Homo sapiens APEH (Acylamino-acid-releasing enzyme) (entries 1 to 284 of 1137)

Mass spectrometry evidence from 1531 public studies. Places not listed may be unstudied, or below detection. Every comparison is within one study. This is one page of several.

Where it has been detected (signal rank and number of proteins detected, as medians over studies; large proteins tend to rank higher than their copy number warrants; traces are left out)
* intervertebral disc: #47 of 1400 (1 study)
* intervertebral disc (Homo sapiens with Mycobacterium tuberculosis): #65 of 1400 (1 study)
* cerebral thrombus: #48 of 530 (1 study)
* reticulocytes: #86 of 1200 (1 study)
* red blood cells: #57 of 490 (9 studies, middle half 47 to 58)
* blood: #98 of 950 (3 studies, 70 to 100)
* LS180 cells: #330 of 11000 (1 study)
* choroid plexus organoids: #280 of 6300 (1 study)
* bone marrow reticulocytes: #150 of 1700 (1 study)
* pleura: #280 of 5500 (1 study)
* MUTZ-3 cells: #260 of 4200 (1 study)
* lymph node perfusate: #160 of 1500 (1 study)
* 2-cell embryo: #320 of 6100 (1 study)
* skull bone marrow: #280 of 4300 (1 study)
* germinal vesicle oocytes: #330 of 6000 (1 study)
* LNCaP AI cells: #370 of 6700 (1 study)
* giant cell tumor of bone cells: #400 of 7000 (1 study)
* iPSC-derived neuronal cells: #420 of 7600 (1 study)
* LS1034 cells: #430 of 7900 (1 study)
* KM12C cells: #410 of 6800 (1 study)
* vertebra: #380 of 5700 (1 study)
* GP2d cells: #400 of 6200 (1 study)
* kidney tubulointerstitium: #420 of 6800 (1 study)
* thrombus: #210 of 1800 (2 studies, 140 to 290)
* perirhinal cortex: #380 of 4900 (1 study)
* MDA-MB-231-LM2 cells: #400 of 5600 (1 study)
* SK-MEL-2 cells: #440 of 6600 (1 study)
* intestinal epithelial cell monolayers: #400 of 5500 (1 study)
* pelvis: #410 of 5400 (1 study)
* CA1 region of hippocampus: #400 of 5300 (1 study)
* colorectal cancer organoids: #440 of 6200 (3 studies, 350 to 1900)
* skull: #360 of 4200 (2 studies, 350 to 380)
* soleus muscle: #390 of 4700 (2 studies, 230 to 540)
* pancreatic cancer cell lines: #340 of 3500 (1 study)
* SW1463 cells: #530 of 8600 (1 study)
* enteroids: #460 of 6300 (1 study)
* B cells: #320 of 2900 (3 studies, 290 to 1200)
* mesangial cells: #490 of 6800 (1 study)
* U1 cells (Homo sapiens with Human immunodeficiency virus 1): #490 of 6400 (1 study)
* pelvis bone marrow: #450 of 5500 (1 study)
* SCC13 cells: #400 of 4400 (1 study)
* LNCaP cells: #430 of 5000 (8 studies, middle half 290 to 570)
* oocytes: #270 of 1900 (1 study)
* peripheral blood mononuclear cells: #480 of 5900 (5 studies, 280 to 1300)
* LS174T cells: #430 of 4700 (2 studies, 390 to 470)
* KM12SM cells: #510 of 6700 (1 study)
* TEX cells: #520 of 6800 (1 study)
* jejunal enteroids: #520 of 6700 (1 study)
* placenta barrier model: #530 of 7000 (1 study)
* lymphoma cell lines: #610 of 9100 (1 study)
* LX-2 cells: #550 of 7300 (2 studies, 470 to 620)
* imBMEP-A cells: #380 of 3500 (1 study)
* entorhinal cortex: #450 of 4800 (1 study)
* LPS141 cells: #530 of 6600 (1 study)
* embryoid bodies: #550 of 7200 (1 study)
* mammary epithelial and breast cancer cell lines: #440 of 4300 (1 study)
* UPMM2 cells: #370 of 3000 (1 study)
* MCF7 and T47D cells: #590 of 7400 (1 study)
* SK-BR-3 cells: #520 of 5600 (3 studies, 210 to 810)
* vertebra bone marrow: #520 of 5400 (1 study)
* iPSC-derived astrocytes (Homo sapiens with JC polyomavirus): #610 of 7600 (1 study)
* prefrontal cortex: #500 of 5100 (2 studies, 270 to 730)
* SCaBER cells: #520 of 5400 (1 study)
* trophectoderm-like cells: #660 of 8600 (1 study)
* H1299 cells: #620 of 7300 (3 studies, 310 to 1000)
* hematopoietic stem cells: #430 of 3500 (1 study)
* kidney tubules: #520 of 5000 (1 study)
* WM239A cells: #630 of 7200 (1 study)
* mural thrombus: #310 of 1700 (1 study)
* patient-derived tumoroids: #610 of 6600 (1 study)
* primary hepatocytes: #530 of 4900 (3 studies, 520 to 840)
* neuroepithelial stem cells: #440 of 3200 (1 study)
* pancreatic duct-like organoids: #550 of 5200 (2 studies, 540 to 560)
* ME-1 cells: #590 of 5800 (1 study)
* EGI-1 cells: #590 of 5800 (1 study)
* medulloblastoma tumor: #710 of 8300 (1 study)
* AGS cells: #570 of 5300 (3 studies, 490 to 600)
* kidney cortex: #440 of 3100 (3 studies, 420 to 590)
* BT-474 cells: #610 of 5800 (4 studies, 500 to 1000)
* blood neutrophils: #490 of 3800 (9 studies, middle half 340 to 650)
* ovarian clear cell carcinoma cells: #630 of 6100 (1 study)
* A549-hACE2 cells (Homo sapiens with Severe acute respiratory syndrome coronavirus 2): #660 of 6700 (1 study)
* PC-3 cells: #620 of 5800 (10 studies, middle half 530 to 720)
* NCI-H2030 cells: #610 of 5600 (2 studies, 420 to 790)
* OKF6/TERT1 cells: #520 of 4100 (1 study)
* cervical squamous cell carcinoma cells: #650 of 6300 (1 study)
* A549-hACE2 cells: #660 of 6700 (1 study)
* blastocyst: #620 of 5800 (1 study)
* lung adenocarcinoma cells: #620 of 5600 (3 studies, 560 to 1100)
* HL-60 cells: #560 of 4600 (6 studies, 240 to 1100)
* MCF7-TR cells: #460 of 3100 (1 study)
* UPMM3 cells: #470 of 3200 (1 study)
* mature monocyte-derived dendritic cells (Homo sapiens with human herpesvirus 1): #510 of 3800 (1 study)
* pancreatic stellate cells: #550 of 4200 (1 study)
* 22Rv1 cells: #600 of 5100 (8 studies, middle half 550 to 840)
* SKM-1 cells: #660 of 6000 (1 study)
* Mono-Mac-6 cells: #660 of 6000 (1 study)
* cultured cancer cells: #780 of 8300 (1 study)
* differentiated neurons: #490 of 3200 (1 study)
* Patu-T cells: #450 of 2800 (1 study)
* lymphoblastoid cells: #520 of 3600 (2 studies, 500 to 540)
* lens: #260 of 880 (2 studies, 210 to 300)
* OCI-AML5 cells: #660 of 5900 (1 study)
* SET-2 cells: #670 of 5900 (1 study)
* pancreatic β-like cell spheroids: #420 of 2400 (1 study)
* PL-21 cells: #660 of 5700 (1 study)
* SW480 cells: #700 of 6500 (9 studies, middle half 660 to 830)
* SW1990 cells: #730 of 7000 (1 study)
* induced pluripotent stem cells: #730 of 7000 (20 studies, middle half 670 to 830)
* Kasumi-1 cells: #590 of 4500 (3 studies, 350 to 780)
* monocyte-derived mature dendritic cells (Homo sapiens with Human alphaherpesvirus 1): #550 of 3900 (1 study)
* metastatic pancreatic ductal adenocarcinoma tumor: #730 of 7000 (1 study)
* olfactory neuroepithelial cells: #480 of 2900 (1 study)
* renal proximal tubular epithelial cells (Homo sapiens with BK polyomavirus): #760 of 7500 (1 study)
* renal proximal tubular epithelial cells: #770 of 7500 (1 study)
* intestinal organoid monolayers (Homo sapiens with microbial community): #710 of 6300 (1 study)
* NALM-6 cells: #800 of 8100 (1 study)
* retinal pigment epithelium: #750 of 7100 (1 study)
* CD8+ T cell clones: #480 of 2800 (1 study)
* KM12L4a cells: #670 of 5600 (1 study)
* glioma stem cells: #760 of 7000 (3 studies, 590 to 1200)
* KG-1a cells: #700 of 6000 (1 study)
* U937 cells: #660 of 5400 (6 studies, 460 to 920)
* cartilage chondrocytes: #500 of 3100 (1 study)
* VCaP cells: #720 of 6300 (2 studies, 570 to 870)
* CD8+ CAR-T cells: #730 of 6400 (1 study)
* 1BR3-hTERT cells: #780 of 7400 (1 study)
* SW480 and SW620 cells: #550 of 3700 (1 study)
* pancreatic neuroendocrine neoplasm: #770 of 7000 (1 study)
* monocyte-derived mature dendritic cells (Homo sapiens with Human alphaherpesvirus 2): #580 of 3900 (1 study)
* T-ALL cells: #640 of 4800 (2 studies, 620 to 670)
* prostate tumor orthograft (Homo sapiens with Mus musculus): #510 of 3000 (1 study)
* prostate cancer cells: #780 of 7100 (3 studies, 640 to 3700)
* LM2 cells: #800 of 7400 (1 study)
* NB1 cells: #850 of 8300 (2 studies, 800 to 900)
* GSC456 glioblastoma stem cells: #780 of 7000 (1 study)
* pericytes: #760 of 6500 (1 study)
* anterior lens capsule: #700 of 5500 (1 study)
* epidermis of skin equivalent: #570 of 3700 (1 study)
* neutrophils: #520 of 3100 (4 studies, 430 to 620)
* bone marrow stromal stem cells: #580 of 3700 (1 study)
* ovarian carcinoma: #630 of 4400 (1 study)
* tumor: #750 of 6200 (1 study)
* colon goblet cells: #780 of 6800 (1 study)
* LOUCY cells: #580 of 3600 (1 study)
* HCT116 cells: #700 of 5300 (33 studies, middle half 550 to 790)
* NCI-H1568 cells: #820 of 7200 (1 study)
* osteoblasts: #810 of 7100 (1 study)
* embryonic stem cells: #820 of 7100 (6 studies, 480 to 1200)
* BT-20 cells: #760 of 6000 (2 studies, 690 to 820)
* SW620 cells: #690 of 5000 (6 studies, 430 to 780)
* MV4-11 cells: #780 of 6300 (6 studies, 440 to 1400)
* SNU-C5 cells (Homo sapiens with Escherichia coli): #940 of 9100 (1 study)
* skin mast cells: #530 of 2900 (1 study)
* adrenal gland: #780 of 6300 (3 studies, 680 to 1200)
* trophoblast stem cells: #710 of 5200 (2 studies, 700 to 720)
* urothelial tumor cells: #600 of 3700 (1 study)
* MNT-1 cells: #750 of 5800 (2 studies, 500 to 1000)
* bile: #450 of 2000 (2 studies, 240 to 650)
* cortical organoids: #690 of 4900 (4 studies, 570 to 920)
* myocardium: #530 of 2800 (1 study)
* substantia nigra: #560 of 3200 (4 studies, 440 to 770)
* ventricular zone: #510 of 2600 (1 study)
* iPSC-derived microglia: #690 of 4800 (4 studies, 300 to 1300)
* PEER cells: #580 of 3400 (1 study)
* 3D bone model: #580 of 3300 (1 study)
* mammary xenograft tumor (Homo sapiens with Mus musculus): #900 of 8100 (1 study)
* MDA-MB-468 cells: #750 of 5600 (5 studies, 470 to 1200)
* sperm: #520 of 2600 (9 studies, middle half 490 to 1100)
* NCI-H1975 cells: #750 of 5500 (2 studies, 610 to 890)
* liver metastasis: #850 of 7000 (1 study)
* urothelial tumoroids: #630 of 3800 (1 study)
* CD34+ hematopoietic stem/progenitor cells: #850 of 7000 (1 study)
* A1847 cells: #680 of 4400 (1 study)
* tear fluid: #500 of 2400 (7 studies, 270 to 630)
* HPAC cells: #500 of 2400 (3 studies, 370 to 640)
* adipose tissue mast cells: #560 of 3000 (1 study)
* T47D cells: #670 of 4300 (8 studies, middle half 580 to 710)
* jejunal mucosa: #830 of 6400 (1 study)
* SIG-M5 cells: #790 of 5800 (1 study)
* Calu-3 cells (Homo sapiens with Severe acute respiratory syndrome coronavirus 2): #890 of 7400 (4 studies, 630 to 1300)
* kidney tubular epithelial cells: #990 of 9200 (1 study)
* mature monocyte-derived dendritic cells (Homo sapiens with human herpesvirus 2): #640 of 3800 (1 study)
* medulloblastoma: #910 of 7700 (2 studies, 680 to 1100)
* meninges: #550 of 2800 (2 studies, 530 to 570)
* liver: #710 of 4700 (21 studies, middle half 560 to 920)
* luminal progenitor cells: #800 of 5800 (1 study)
* 92-1 cells: #570 of 2900 (1 study)
* gingival crevicular fluid (Homo sapiens with microbial community): #520 of 2500 (1 study)
* kidney: #570 of 3000 (9 studies, middle half 450 to 610)
* CD4+CCR6+ T cells: #740 of 5000 (1 study)
* Caco-2 cells (Homo sapiens with Severe acute respiratory syndrome coronavirus 2): #750 of 5100 (4 studies, 510 to 1200)
* stem cell-derived cardiomyocyte aggregates: #660 of 4000 (1 study)
* limbal epithelial stem cells: #680 of 4100 (1 study)
* CD4+ T cells: #760 of 5200 (4 studies, 410 to 2800)
* bone marrow: #660 of 3800 (2 studies, 450 to 860)
* brainstem: #670 of 4000 (1 study)
* BT-549 cells: #820 of 5900 (4 studies, 610 to 990)
* TT cells: #960 of 8100 (1 study)
* RPTEC/TERT1 cells: #620 of 3300 (2 studies, 570 to 660)
* skeletal muscle fibers: #500 of 2200 (7 studies, 440 to 840)
* COR-L24 cells: #990 of 8500 (1 study)
* AsPC-1 cells: #680 of 4000 (3 studies, 630 to 800)
* skeletal muscle: #490 of 2100 (17 studies, middle half 420 to 650)
* macrophages: #640 of 3600 (2 studies, 620 to 660)
* CD4+ CAR-T cells: #760 of 5100 (1 study)
* type 1 skeletal muscle fibers: #460 of 1900 (1 study)
* 1321N1 cells: #1100 of 11000 (1 study)
* stem cell-derived cerebral organoids: #800 of 5600 (1 study)
* MM6 cells: #830 of 5900 (1 study)
* AML blasts: #820 of 5800 (2 studies, 530 to 1100)
* SK-N-SH cells (Homo sapiens with Severe acute respiratory syndrome coronavirus 2): #730 of 4600 (1 study)
* tubulointerstitium: #390 of 1300 (1 study)
* HEL cells: #800 of 5500 (1 study)
* U2OS cells: #760 of 5000 (19 studies, middle half 620 to 1100)
* sputum: #430 of 1600 (2 studies, 340 to 520)
* hepatocytes: #640 of 3500 (7 studies, 430 to 1200)
* iPSC-derived retinal pigment epithelium: #940 of 7600 (1 study)
* SNU-C5 cells: #970 of 8000 (1 study)
* iPS cells: #630 of 3400 (5 studies, 470 to 720)
* brainstem organoids: #600 of 3000 (1 study)
* T cells: #670 of 3700 (7 studies, 210 to 1200)
* U251 cells: #800 of 5400 (3 studies, 560 to 870)
* iPSC-derived midbrain progenitor cells: #890 of 6700 (1 study)
* neural stem cells: #1000 of 8400 (2 studies, 490 to 1500)
* SD-1 cells: #830 of 5700 (1 study)
* induced neurons: #840 of 5900 (5 studies, 780 to 1900)
* Jurkat cells: #840 of 5900 (18 studies, middle half 660 to 1300)
* leukemic stem/progenitor cells: #970 of 7800 (1 study)
* HEK293T cells (Homo sapiens with Human immunodeficiency virus 1): #310 of 800 (1 study)
* OCI-AML2 cells: #800 of 5200 (2 studies, 720 to 890)
* HUVEC-CS cells: #850 of 5900 (1 study)
* BEAS-2B cells: #800 of 5100 (2 studies, 640 to 950)
* uterine fluid: #550 of 2400 (1 study)
* CHP-212 cells: #490 of 1900 (1 study)
* lentoid bodies: #1000 of 8700 (1 study)
* infected red blood cells (Plasmodium falciparum with Homo sapiens): #490 of 1900 (1 study)
* mobilized peripheral blood CD34+ cells: #1000 of 8300 (1 study)
* intermediate monocytes: #720 of 4100 (1 study)
* skin organoid epidermis: #950 of 7100 (1 study)
* fibroblasts (Homo sapiens with Murine respirovirus): #970 of 7300 (1 study)
* DU145 cells: #890 of 6200 (2 studies, 760 to 1000)
* N/TERT keratinocytes: #780 of 4700 (1 study)
* HT-29 cells: #960 of 7100 (6 studies, 550 to 2500)
* iris: #600 of 2800 (1 study)
* drain fluid: #440 of 1500 (1 study)
* proximal tubular epithelial cells: #910 of 6400 (1 study)
* ocular surface: #460 of 1600 (1 study)
* wound fluid: #310 of 750 (1 study)
* low-grade serous ovarian carcinoma cell lines: #840 of 5500 (1 study)
* JeKo-1 cells: #850 of 5500 (1 study)
* EOL-1 cells: #880 of 5900 (1 study)
* SK-MEL-147 cells: #1000 of 8000 (1 study)
* thyroid gland: #730 of 4000 (3 studies, 620 to 980)
* monocyte-derived mature dendritic cells: #720 of 3900 (1 study)
* MM.1S cells: #870 of 5600 (8 studies, middle half 790 to 930)
* MOLT-4 cells: #870 of 5600 (2 studies, 680 to 1000)
* tear fluid and conjunctival cells: #380 of 1100 (1 study)
* mature monocyte-derived dendritic cells: #710 of 3800 (1 study)
* pericytes (Homo sapiens with Human immunodeficiency virus 1 with Severe acute respiratory syndrome coronavirus 2): #940 of 6500 (1 study)
* urothelial cells: #1000 of 7500 (1 study)
* KURAMOCHI cells: #830 of 5100 (1 study)
* jejunal enterocytes: #910 of 6200 (1 study)
* IMR-90 cells: #1000 of 7500 (1 study)
* PSN1 cells: #1100 of 8900 (1 study)
* HBEC3-KT cells: #790 of 4600 (1 study)
* JJN-3 cells: #1100 of 8400 (1 study)
* cultured breast cell line: #980 of 6900 (1 study)
* BJ-5ta cells: #940 of 6400 (1 study)
* SUM159PT cells: #880 of 5600 (5 studies, 560 to 1700)
* SaOS-2 cells: #860 of 5400 (2 studies, 720 to 1000)
* CCRF-CEM cells: #710 of 3600 (1 study)
* UMRC-2 cells: #580 of 2400 (1 study)
* fibroblasts (Homo sapiens with human cytomegalovirus): #960 of 6600 (1 study)
* chronic lymphocytic leukemia cells: #730 of 3800 (3 studies, 730 to 820)
* iPSC-derived cortical neurons: #870 of 5500 (2 studies, 670 to 1100)
* H226 cells: #660 of 3100 (1 study)
* B-ALL cells: #500 of 1800 (1 study)
* midbrain organoids: #780 of 4400 (2 studies, 570 to 990)
* cancer-associated fibroblasts: #970 of 6700 (2 studies, 810 to 1100)
* vagina (microbial community with Homo sapiens): #270 of 520 (1 study)
* BeWo b30 cells: #750 of 4000 (1 study)
* nasal mucosa: #750 of 4000 (1 study)
* pluripotent stem cells: #900 of 5600 (1 study)